RALB, Ras-related protein Ral-B, Macaca fascicularis [Q4R379]

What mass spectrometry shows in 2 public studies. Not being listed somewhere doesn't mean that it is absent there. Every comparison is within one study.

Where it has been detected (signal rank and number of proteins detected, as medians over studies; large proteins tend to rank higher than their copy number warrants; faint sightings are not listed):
* spinal cord; no. 920 of 5200 (1 study)
* cerebral cortex; no. 1200 of 5300 (1 study)
* liver; no. 1100 of 4300 (1 study)